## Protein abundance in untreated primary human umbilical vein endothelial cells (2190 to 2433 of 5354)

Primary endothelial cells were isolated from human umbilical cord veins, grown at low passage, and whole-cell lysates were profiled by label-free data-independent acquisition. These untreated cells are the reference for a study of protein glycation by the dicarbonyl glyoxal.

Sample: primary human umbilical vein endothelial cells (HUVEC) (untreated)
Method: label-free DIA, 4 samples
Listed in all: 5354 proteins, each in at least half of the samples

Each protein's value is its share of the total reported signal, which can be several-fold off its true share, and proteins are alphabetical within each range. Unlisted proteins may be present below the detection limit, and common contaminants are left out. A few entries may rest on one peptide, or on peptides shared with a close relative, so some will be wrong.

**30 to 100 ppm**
{"Symbol": "ACOT13", "Protein id": "Q9NPJ3"}
{"Symbol": "ACOT8", "Protein id": "O14734"}
{"Symbol": "ACOX1", "Protein id": "Q15067"}
{"Symbol": "ACP2", "Protein id": "P11117"}
{"Symbol": "ACSL1", "Protein id": "P33121"}
{"Symbol": "ALDH1B1", "Protein id": "P30837"}
{"Symbol": "ALG5", "Protein id": "Q9Y673"}
{"Symbol": "ANAPC7", "Protein id": "Q9UJX3"}
{"Symbol": "APOL2", "Protein id": "Q9BQE5"}
{"Symbol": "APP", "Protein id": "P05067"}
{"Symbol": "AQR", "Protein id": "O60306"}
{"Symbol": "ARFIP1", "Protein id": "P53367"}
{"Symbol": "ARL2", "Protein id": "P36404"}
{"Symbol": "ARMT1", "Protein id": "Q9H993"}
{"Symbol": "ASF1A", "Protein id": "Q9Y294"}
{"Symbol": "ATP6V1D", "Protein id": "Q9Y5K8"}
{"Symbol": "ATP6V1F", "Protein id": "Q16864"}
{"Symbol": "BAG3", "Protein id": "O95817"}
{"Symbol": "BAZ1B", "Protein id": "Q9UIG0"}
{"Symbol": "BOP1", "Protein id": "Q14137"}
{"Symbol": "BZW2", "Protein id": "Q9Y6E2"}
{"Symbol": "C19orf67", "Protein id": "A6NJJ6"}
{"Symbol": "CAV2", "Protein id": "P51636"}
{"Symbol": "CCDC12", "Protein id": "Q8WUD4"}
{"Symbol": "CCDC168", "Protein id": "Q8NDH2"}
{"Symbol": "CCDC50", "Protein id": "Q8IVM0"}
{"Symbol": "CCDC6", "Protein id": "Q16204"}
{"Symbol": "CDC16", "Protein id": "Q13042"}
{"Symbol": "CDC27", "Protein id": "P30260"}
{"Symbol": "CDC34", "Protein id": "P49427"}
{"Symbol": "CELF1", "Protein id": "Q92879"}
{"Symbol": "CGNL1", "Protein id": "Q0VF96"}
{"Symbol": "CHMP1B", "Protein id": "Q7LBR1"}
{"Symbol": "CHMP2A", "Protein id": "O43633"}
{"Symbol": "CHP1", "Protein id": "Q99653"}
{"Symbol": "CHTOP", "Protein id": "Q9Y3Y2"}
{"Symbol": "CLASP1", "Protein id": "Q7Z460"}
{"Symbol": "CLCC1", "Protein id": "Q96S66"}
{"Symbol": "CLEC14A", "Protein id": "Q86T13"}
{"Symbol": "CLUH", "Protein id": "O75153"}
{"Symbol": "COLEC12", "Protein id": "Q5KU26"}
{"Symbol": "COPS6", "Protein id": "Q7L5N1"}
{"Symbol": "COPS7B", "Protein id": "Q9H9Q2"}
{"Symbol": "CPSF3", "Protein id": "Q9UKF6"}
{"Symbol": "CSTF3", "Protein id": "Q12996"}
{"Symbol": "CTBP1", "Protein id": "Q13363"}
{"Symbol": "CYB5R1", "Protein id": "Q9UHQ9"}
{"Symbol": "CYTH3/CYTH1/CYTH2", "Protein id": "O43739"}
{"Symbol": "CZIB", "Protein id": "Q9NWV4"}
{"Symbol": "DARS2", "Protein id": "Q6PI48"}
{"Symbol": "DCTD", "Protein id": "P32321"}
{"Symbol": "DCTN5", "Protein id": "Q9BTE1"}
{"Symbol": "DDX18", "Protein id": "Q9NVP1"}
{"Symbol": "DNAJC10", "Protein id": "Q8IXB1"}
{"Symbol": "DNMT1", "Protein id": "P26358"}
{"Symbol": "DNPEP", "Protein id": "Q9ULA0"}
{"Symbol": "DPP7", "Protein id": "Q9UHL4"}
{"Symbol": "ECI2", "Protein id": "O75521"}
{"Symbol": "ECSCR", "Protein id": "Q19T08"}
{"Symbol": "ERGIC1", "Protein id": "Q969X5"}
{"Symbol": "FAHD1", "Protein id": "Q6P587"}
{"Symbol": "FAM107B", "Protein id": "Q9H098"}
{"Symbol": "FAM162A", "Protein id": "Q96A26"}
{"Symbol": "FAM199X", "Protein id": "Q6PEV8"}
{"Symbol": "FAM3C", "Protein id": "Q92520"}
{"Symbol": "FAM50A", "Protein id": "Q14320"}
{"Symbol": "FAM98B", "Protein id": "Q52LJ0"}
{"Symbol": "FHL1", "Protein id": "Q13642"}
{"Symbol": "FHL3", "Protein id": "Q13643"}
{"Symbol": "FNDC3A", "Protein id": "Q9Y2H6"}
{"Symbol": "FNTA", "Protein id": "P49354"}
{"Symbol": "FUBP3", "Protein id": "Q96I24"}
{"Symbol": "FUT11", "Protein id": "Q495W5"}
{"Symbol": "GAPVD1", "Protein id": "Q14C86"}
{"Symbol": "GBA1", "Protein id": "P04062"}
{"Symbol": "GBP2", "Protein id": "P32456"}
{"Symbol": "GCLM", "Protein id": "P48507"}
{"Symbol": "GIPC1", "Protein id": "O14908"}
{"Symbol": "GLRX5", "Protein id": "Q86SX6"}
{"Symbol": "GNAQ", "Protein id": "P50148"}
{"Symbol": "GNAS", "Protein id": "P63092"}
{"Symbol": "GNL3", "Protein id": "Q9BVP2"}
{"Symbol": "GOLM1", "Protein id": "Q8NBJ4"}
{"Symbol": "GOPC", "Protein id": "Q9HD26"}
{"Symbol": "GORASP2", "Protein id": "Q9H8Y8"}
{"Symbol": "GOSR2", "Protein id": "O14653"}
{"Symbol": "GUK1", "Protein id": "Q16774"}
{"Symbol": "HAGH", "Protein id": "Q16775"}
{"Symbol": "HARS2", "Protein id": "P49590"}
{"Symbol": "HIBCH", "Protein id": "Q6NVY1"}
{"Symbol": "HMGCL", "Protein id": "P35914"}
{"Symbol": "HSBP1", "Protein id": "O75506"}
{"Symbol": "HSDL2", "Protein id": "Q6YN16"}
{"Symbol": "HSP90AA2P", "Protein id": "Q14568"}
{"Symbol": "HSPA14", "Protein id": "Q0VDF9"}
{"Symbol": "IGFBP7", "Protein id": "Q16270"}
{"Symbol": "IMPDH1", "Protein id": "P20839"}
{"Symbol": "INTS13", "Protein id": "Q9NVM9"}
{"Symbol": "ISYNA1", "Protein id": "Q9NPH2"}
{"Symbol": "IVD", "Protein id": "P26440"}
{"Symbol": "JAM3", "Protein id": "Q9BX67"}
{"Symbol": "KIAA1614", "Protein id": "Q5VZ46"}
{"Symbol": "KRR1", "Protein id": "Q13601"}
{"Symbol": "LAMTOR4", "Protein id": "Q0VGL1"}
{"Symbol": "LANCL1", "Protein id": "O43813"}
{"Symbol": "LGSN", "Protein id": "Q5TDP6"}
{"Symbol": "LPCAT1", "Protein id": "Q8NF37"}
{"Symbol": "LRRFIP2", "Protein id": "Q9Y608"}
{"Symbol": "LUC7L", "Protein id": "Q9NQ29"}
{"Symbol": "MAP1S", "Protein id": "Q66K74"}
{"Symbol": "MCM4", "Protein id": "P33991"}
{"Symbol": "MED24", "Protein id": "O75448"}
{"Symbol": "MEMO1", "Protein id": "Q9Y316"}
{"Symbol": "MFSD10", "Protein id": "Q14728"}
{"Symbol": "MGST2", "Protein id": "Q99735"}
{"Symbol": "MICALL1", "Protein id": "Q8N3F8"}
{"Symbol": "MRM3", "Protein id": "Q9HC36"}
{"Symbol": "MRPL1", "Protein id": "Q9BYD6"}
{"Symbol": "MRPL23", "Protein id": "Q16540"}
{"Symbol": "MRPL49", "Protein id": "Q13405"}
{"Symbol": "MRPL50", "Protein id": "Q8N5N7"}
{"Symbol": "MRPL9", "Protein id": "Q9BYD2"}
{"Symbol": "MRPS22", "Protein id": "P82650"}
{"Symbol": "MRPS23", "Protein id": "Q9Y3D9"}
{"Symbol": "MRPS7", "Protein id": "Q9Y2R9"}
{"Symbol": "MSI2", "Protein id": "Q96DH6"}
{"Symbol": "MTA3", "Protein id": "Q9BTC8"}
{"Symbol": "MTX2", "Protein id": "O75431"}
{"Symbol": "MX1", "Protein id": "P20591"}
{"Symbol": "MYEF2", "Protein id": "Q9P2K5"}
{"Symbol": "MYH15", "Protein id": "Q9Y2K3"}
{"Symbol": "MYLK", "Protein id": "Q15746"}
{"Symbol": "NCAPG", "Protein id": "Q9BPX3"}
{"Symbol": "NCBP1", "Protein id": "Q09161"}
{"Symbol": "NCBP2", "Protein id": "P52298"}
{"Symbol": "NDUFB4", "Protein id": "O95168"}
{"Symbol": "NDUFB5", "Protein id": "O43674"}
{"Symbol": "NDUFC2", "Protein id": "O95298"}
{"Symbol": "NDUFS5", "Protein id": "O43920"}
{"Symbol": "NDUFV1", "Protein id": "P49821"}
{"Symbol": "NECTIN2", "Protein id": "Q92692"}
{"Symbol": "NEK1", "Protein id": "Q96PY6"}
{"Symbol": "NF2", "Protein id": "P35240"}
{"Symbol": "NHP2", "Protein id": "Q9NX24"}
{"Symbol": "NOC4L", "Protein id": "Q9BVI4"}
{"Symbol": "NRDC", "Protein id": "O43847"}
{"Symbol": "NRGN", "Protein id": "Q92686"}
{"Symbol": "NT5C3A", "Protein id": "Q9H0P0"}
{"Symbol": "NT5DC2", "Protein id": "Q9H857"}
{"Symbol": "NUBP2", "Protein id": "Q9Y5Y2"}
{"Symbol": "NUP50", "Protein id": "Q9UKX7"}
{"Symbol": "OGA", "Protein id": "O60502"}
{"Symbol": "ORMDL1", "Protein id": "Q9P0S3"}
{"Symbol": "OSTF1", "Protein id": "Q92882"}
{"Symbol": "P3H4", "Protein id": "Q92791"}
{"Symbol": "PACSIN3", "Protein id": "Q9UKS6"}
{"Symbol": "PCK2", "Protein id": "Q16822"}
{"Symbol": "PDS5A", "Protein id": "Q29RF7"}
{"Symbol": "PELP1", "Protein id": "Q8IZL8"}
{"Symbol": "PFDN4", "Protein id": "Q9NQP4"}
{"Symbol": "PITPNB", "Protein id": "P48739"}
{"Symbol": "PKN1", "Protein id": "Q16512"}
{"Symbol": "PLD1", "Protein id": "Q13393"}
{"Symbol": "PLXNB2", "Protein id": "O15031"}
{"Symbol": "POLDIP3", "Protein id": "Q9BY77"}
{"Symbol": "POLR2A", "Protein id": "P24928"}
{"Symbol": "PPFIBP1", "Protein id": "Q86W92"}
{"Symbol": "PPID", "Protein id": "Q08752"}
{"Symbol": "PPIE", "Protein id": "Q9UNP9"}
{"Symbol": "PPP4R4", "Protein id": "Q6NUP7"}
{"Symbol": "PPP5C", "Protein id": "P53041"}
{"Symbol": "PRPF4", "Protein id": "O43172"}
{"Symbol": "PRPSAP1", "Protein id": "Q14558"}
{"Symbol": "PSMB8", "Protein id": "P28062"}
{"Symbol": "PTPN23", "Protein id": "Q9H3S7"}
{"Symbol": "PTPRE", "Protein id": "P23469"}
{"Symbol": "PTRH2", "Protein id": "Q9Y3E5"}
{"Symbol": "QDPR", "Protein id": "P09417"}
{"Symbol": "QNG1", "Protein id": "Q5T6V5"}
{"Symbol": "RAB3A", "Protein id": "P20336"}
{"Symbol": "RAB3GAP1", "Protein id": "Q15042"}
{"Symbol": "RAD21", "Protein id": "O60216"}
{"Symbol": "RAE1", "Protein id": "P78406"}
{"Symbol": "RANBP2", "Protein id": "P49792"}
{"Symbol": "RAP1GDS1", "Protein id": "P52306"}
{"Symbol": "RBM17", "Protein id": "Q96I25"}
{"Symbol": "RBMS1", "Protein id": "P29558"}
{"Symbol": "RIC8A", "Protein id": "Q9NPQ8"}
{"Symbol": "RICTOR", "Protein id": "Q6R327"}
{"Symbol": "RPA3", "Protein id": "P35244"}
{"Symbol": "RPP38", "Protein id": "P78345"}
{"Symbol": "RPS29", "Protein id": "P62273"}
{"Symbol": "RRAGC", "Protein id": "Q9HB90"}
{"Symbol": "RYR3", "Protein id": "Q15413"}
{"Symbol": "SCFD1", "Protein id": "Q8WVM8"}
{"Symbol": "SCO1", "Protein id": "O75880"}
{"Symbol": "SCPEP1", "Protein id": "Q9HB40"}
{"Symbol": "SCYL1", "Protein id": "Q96KG9"}
{"Symbol": "SEC14L2", "Protein id": "O76054"}
{"Symbol": "SETD7", "Protein id": "Q8WTS6"}
{"Symbol": "SF3A2", "Protein id": "Q15428"}
{"Symbol": "SH3BP4", "Protein id": "Q9P0V3"}
{"Symbol": "SKIC3", "Protein id": "Q6PGP7"}
{"Symbol": "SMC1A", "Protein id": "Q14683"}
{"Symbol": "SMC3", "Protein id": "Q9UQE7"}
{"Symbol": "SNRPC", "Protein id": "P09234"}
{"Symbol": "SON", "Protein id": "P18583"}
{"Symbol": "STAM2", "Protein id": "O75886"}
{"Symbol": "STAT5A", "Protein id": "P42229"}
{"Symbol": "SUN1", "Protein id": "O94901"}
{"Symbol": "SYNGR2", "Protein id": "O43760"}
{"Symbol": "TAF5", "Protein id": "Q15542"}
{"Symbol": "TBCE", "Protein id": "Q15813"}
{"Symbol": "TBL3", "Protein id": "Q12788"}
{"Symbol": "TCIRG1", "Protein id": "Q13488"}
{"Symbol": "TGFB1", "Protein id": "P01137"}
{"Symbol": "TMED1", "Protein id": "Q13445"}
{"Symbol": "TMEM205", "Protein id": "Q6UW68"}
{"Symbol": "TMEM230", "Protein id": "Q96A57"}
{"Symbol": "TMEM263", "Protein id": "Q8WUH6"}
{"Symbol": "TMEM50A", "Protein id": "O95807"}
{"Symbol": "TOLLIP", "Protein id": "Q9H0E2"}
{"Symbol": "TOMM34", "Protein id": "Q15785"}
{"Symbol": "TOMM5", "Protein id": "Q8N4H5"}
{"Symbol": "TP53BP1", "Protein id": "Q12888"}
{"Symbol": "TRAM1", "Protein id": "Q15629"}
{"Symbol": "TRIP13", "Protein id": "Q15645"}
{"Symbol": "TRIP6", "Protein id": "Q15654"}
{"Symbol": "TSFM", "Protein id": "P43897"}
{"Symbol": "UBA6", "Protein id": "A0AVT1"}
{"Symbol": "UBE2R2", "Protein id": "Q712K3"}
{"Symbol": "UQCR11", "Protein id": "O14957"}
{"Symbol": "USP39", "Protein id": "Q53GS9"}
{"Symbol": "USP48", "Protein id": "Q86UV5"}
{"Symbol": "VAMP8", "Protein id": "Q9BV40"}
{"Symbol": "VMP1", "Protein id": "Q96GC9"}
{"Symbol": "WBP11", "Protein id": "Q9Y2W2"}
{"Symbol": "WBP2", "Protein id": "Q969T9"}
{"Symbol": "WNK1", "Protein id": "Q9H4A3"}
{"Symbol": "YIPF5", "Protein id": "Q969M3"}
{"Symbol": "ZC3HAV1", "Protein id": "Q7Z2W4"}
{"Symbol": "ZFPL1", "Protein id": "O95159"}
{"Symbol": "ZW10", "Protein id": "O43264"}
{"Symbol": "ZZEF1", "Protein id": "O43149"}